## Dhx37 DEAH (Asp-Glu-Ala-His) box polypeptide 37 in Mus musculus [Q6NZL1]

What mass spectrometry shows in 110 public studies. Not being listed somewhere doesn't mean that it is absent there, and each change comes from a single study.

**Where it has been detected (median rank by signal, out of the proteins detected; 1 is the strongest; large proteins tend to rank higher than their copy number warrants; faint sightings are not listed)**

Th17 cells — #700 of 6000 (1 study)
N9 microglia — #800 of 6300 (1 study)
ML-1 cells — #1100 of 7000 (1 study)
activated B cells — #1500 of 7800 (2 studies, 1300 to 1600)
lymph node T cells — #1500 of 7000 (1 study)
MH22a cells — #1400 of 6300 (1 study)
Th2 cells — #1500 of 7200 (2 studies, 850 to 2200)
Pfa1 cells — #1200 of 4100 (1 study)
blood progenitor cells — #1800 of 8300 (1 study)
hepatoma cells — #1900 of 8600 (1 study)
embryo — #1600 of 5700 (1 study)
NSC-34 cells — #1700 of 6300 (1 study)
T cells — #1700 of 6100 (1 study)
gastruloids — #1600 of 5000 (1 study)
cytotoxic T cells — #1900 of 6600 (5 studies, 1700 to 3400)
CGR8 cells — #1800 of 6000 (1 study)
LLC cells — #1700 of 5500 (1 study)
B cells — #2000 of 6800 (2 studies, 730 to 3200)
head — #1800 of 5800 (1 study)
IMG microglial cells — #2100 of 7700 (2 studies, 2000 to 2300)
anterior presomitic mesoderm — #2100 of 7500 (1 study)
embryonic stem cells — #1700 of 5000 (13 studies, middle half 1600 to 2100)
somites — #2200 of 7500 (1 study)
pluripotent stem cells — #2100 of 7000 (1 study)
BV-2 cells — #2300 of 7100 (2 studies, 1200 to 3300)
posterior presomitic mesoderm — #2400 of 7400 (1 study)
spleen B cells — #2200 of 5900 (2 studies, 1700 to 2700)
hepatocytes — #2400 of 7100 (2 studies, 1300 to 3600)
LM3 cells — #2200 of 5800 (1 study)
Hoxb8 progenitor cells — #2100 of 4800 (1 study)
primary myoblasts — #2000 of 4100 (1 study)
pre-B cells — #1700 of 3100 (1 study)
mIMCD-3 cells — #2200 of 4700 (1 study)
naive CD8+ T cells — #2200 of 4700 (2 studies, 2100 to 2200)
Ba/F3 cells — #2300 of 5300 (2 studies, 2200 to 2400)
CD8+ T cells — #2600 of 6800 (7 studies, 700 to 3900)
cortical astrocytes — #2600 of 6500 (1 study)
preCFU-E bone marrow progenitors — #2200 of 4400 (1 study)
embryonic fibroblasts — #2800 of 6800 (7 studies, 1600 to 5000)
AML cells — #2600 of 5600 (1 study)
CD4+ T cells — #3000 of 7100 (5 studies, 1900 to 3800)
hematopoietic progenitor cells — #2900 of 6600 (1 study)
fibroblasts — #2900 of 6400 (2 studies, 2400 to 3400)
spermatogonia — #2600 of 4600 (1 study)
cancer-associated fibroblasts — #2900 of 5500 (1 study)
kidney — #4100 of 11000 (1 study)
preMegE bone marrow progenitors — #2600 of 4200 (1 study)
thymus — #3700 of 8000 (1 study)
testis — #4000 of 9600 (2 studies, 4000 to 4100)
microglia — #3500 of 7000 (1 study)
pancreatic epithelial cells — #3100 of 5400 (1 study)
marginal zone B cells — #3000 of 4900 (1 study)
splenic marginal zone B cells — #3000 of 4900 (1 study)
retinal progenitor cells — #3000 of 4700 (1 study)
spinal cord stem cell cultures — #3200 of 4900 (1 study)
B16 cells — #3400 of 5600 (1 study)
spleen — #4200 of 8300 (3 studies, 4200 to 4600)
bone marrow inflammatory monocytes — #3800 of 6700 (1 study)
glomeruli — #4900 of 9700 (1 study)
C2C12 cells — #4200 of 7200 (1 study)
mast cells — #4000 of 6600 (1 study)
neural progenitor cells — #4000 of 6300 (1 study)
pancreatic cancer cells — #4300 of 7100 (1 study)
spinal cord neural stem cells — #3700 of 5400 (1 study)
cultured microglia — #4300 of 7000 (1 study)
pancreas — #4700 of 7900 (1 study)
liver — #4700 of 7900 (7 studies, 3600 to 5800)
lung — #5600 of 9700 (1 study)
kidney glomerulus — #5900 of 8800 (1 study)
brain — #6900 of 9900 (1 study)

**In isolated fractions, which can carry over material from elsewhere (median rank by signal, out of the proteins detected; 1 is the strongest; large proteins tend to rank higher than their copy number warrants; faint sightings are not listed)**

pluripotent stem cells, chromatin — #480 of 5600 (1 study)
embryonic stem cells, chromatin — #440 of 3500 (5 studies, 290 to 680)
early differentiated embryonic stem cells, chromatin — #730 of 4200 (1 study)
epiblast stem cells, chromatin — #760 of 4000 (1 study)
C2C12 cells, nucleus — #950 of 5800 (1 study)
embryonic stem cells, nuclear extract — #900 of 3800 (1 study)
embryonic stem cells, nucleus — #1400 of 6700 (1 study)

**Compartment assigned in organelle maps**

nuclear pore complex/nuclear — primary neurons

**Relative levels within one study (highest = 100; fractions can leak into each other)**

liver 100, kidney 96, brain 53

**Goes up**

LPS + IL-4 stimulation vs naive [primary B cells from mouse lymph nodes, activated in culture]: 3.6× (n=3)
activated vs naive [primary B cells from mouse lymph nodes]: 2.9× (n=3)
LPS and IL-4 (24 h) vs naive [CD19+ B cells sorted from lymph nodes of adult C57BL/6 mice]: 2.1× (n=3)
anti-CD40 (40 h) vs naive [B cells purified from lymph nodes of adult C57BL/6 mice]: 1.6× (n=3)
anti-CD40 + IL-4 (40 h) vs naive [B cells purified from lymph nodes of adult C57BL/6 mice]: 2.2× (n=3)
anti-IgM (40 h) vs naive [B cells purified from lymph nodes of adult C57BL/6 mice]: 2.3× (n=3)
anti-IgM + anti-CD40 (40 h) vs naive [B cells purified from lymph nodes of adult C57BL/6 mice]: 2.7× (n=3); this study has 2 more such comparisons
CD3/CD28 activation for 48 h vs non-stimulated, empty vector [primary CD4+ T cells from mice transduced with an empty vector]: 1.7× (n=4)
CD3/CD28 stimulation for 48 h vs not stimulated, Foxk1 knockout [CD8+ T cells from wild-type mice]: 2.1× (n=4)
CYLD-deficient vs wild-type, day 4 of reprogramming [mouse embryonic fibroblasts and early iPSC colonies during reprogramming with Yamanaka factors]: 1.6× (n=3)
day 3 vs day 0 of reprogramming, wild-type [mouse embryonic fibroblasts and early iPSC colonies during reprogramming with Yamanaka factors]: 2× (n=3)
day 3 vs day 0 of reprogramming, CYLD-deficient [mouse embryonic fibroblasts and early iPSC colonies during reprogramming with Yamanaka factors]: 2.1× (n=3)
wild-type Citrobacter rodentium infection vs uninfected [intestinal epithelial cells isolated from the colon of mice]: 1.8× (n=2)

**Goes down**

quizartinib (24 h) vs untreated [mouse Ba/F3 cells expressing FLT3-ITD with the insertion in the juxtamembrane domain]: 1.8× (n=4)
midostaurin (100 nM, 24 h) vs untreated [subcellular fractions of mouse Ba/F3 cells expressing FLT3-ITD in the juxtamembrane domain]: 2.9× (n=4)
day 4 neutrophils vs day 0 progenitors, control cells [neutrophils differentiated from mouse Hoxb8 cells for 4 days vs mouse Hoxb8 cell-derived progenitors, before differentiation]: 3.4× (n=3)
treated vs untreated [ileum of mice]: quantified only in ileum untreated (n=8)
4 weeks vs 1 week of age [kidney of C57BL/6J mice]: 2.6× (n=10)
LPS (100 ng/ml, 24 h) vs untrained [macrophages differentiated in culture from mouse Hoxb8 progenitors with M-CSF]: 2.1× (n=4)
poly(I:C) (10 µg/ml, 24 h) vs untrained [macrophages differentiated in culture from mouse Hoxb8 progenitors with M-CSF]: 2.2× (n=4)
IgE and IL-4 vs untreated [cultured primary mouse mast cells]: 1.6× (n=4)
IL-4 and IL-33 vs untreated [cultured primary mouse mast cells]: 1.5× (n=4)
IgE, IL-4 and IL-33 vs untreated [cultured primary mouse mast cells]: 1.7× (n=4)
tirapazamine-resistant subline (kept in 5 µM tirapazamine) vs parental line [mouse MH22a hepatoma cells]: 1.3× (n=3)

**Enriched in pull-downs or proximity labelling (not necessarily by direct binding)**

let-7c pull-down vs beads alone [RNA pull-downs from mouse Neuro-2a cells]: 6.6× (n=3)

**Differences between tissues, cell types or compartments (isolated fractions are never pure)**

kidney vs brain [Mus musculus]: 1.8× higher (n=2)
liver vs brain [Mus musculus]: 1.9× higher (n=2)